alg11 (GDP-Man:Man(3)GlcNAc(2)-PP-Dol alpha-1,2-mannosyltransferase), Schizosaccharomyces pombe

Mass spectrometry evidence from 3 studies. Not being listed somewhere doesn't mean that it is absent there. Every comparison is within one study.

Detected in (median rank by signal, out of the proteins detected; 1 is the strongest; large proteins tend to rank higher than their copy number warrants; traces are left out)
• cultured cells  no. 1300 of 3000 (2 studies, 1200 to 1400)

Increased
• Schizosaccharomyces pombe whole-cell lysates | phosphate-free medium for 8 h vs before starvation | 1.4-fold
• Schizosaccharomyces pombe whole-cell lysates | phosphate-free medium for 12 h vs before starvation | 1.3-fold